TG 18:0_18:0_20:5

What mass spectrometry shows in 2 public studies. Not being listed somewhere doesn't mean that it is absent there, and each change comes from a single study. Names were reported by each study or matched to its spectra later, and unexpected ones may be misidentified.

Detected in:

- whole organism (Caenorhabditis elegans) — 1 study
- HCT116 spheroids (Homo sapiens) — 1 study
- HT-29 spheroids (Homo sapiens) — 1 study

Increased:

- whole Caenorhabditis elegans worms fed RNAi bacteria | ncl-1 RNAi vs control RNAi, day 12 of adulthood | 1.9-fold (n=5)

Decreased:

- whole Caenorhabditis elegans worms fed RNAi bacteria | tif-IA RNAi vs control RNAi, day 6 of adulthood | 2.7-fold (n=5)
- whole Caenorhabditis elegans worms fed RNAi bacteria | tif-IA RNAi vs control RNAi, day 12 of adulthood | 2.9-fold (n=5)